# OXA1L Mitochondrial inner membrane protein OXA1L in Bos taurus

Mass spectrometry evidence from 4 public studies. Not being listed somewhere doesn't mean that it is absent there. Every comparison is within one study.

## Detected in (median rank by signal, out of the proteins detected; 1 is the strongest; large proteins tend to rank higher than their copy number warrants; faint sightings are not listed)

* kidney  #1700 of 5200 (1 study)
* myoblasts  #2100 of 4800 (1 study)
* granulosa cells  #2200 of 4100 (1 study)

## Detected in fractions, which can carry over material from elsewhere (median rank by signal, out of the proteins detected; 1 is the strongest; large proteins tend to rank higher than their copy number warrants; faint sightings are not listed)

* heart, mitochondria  #720 of 3500 (1 study)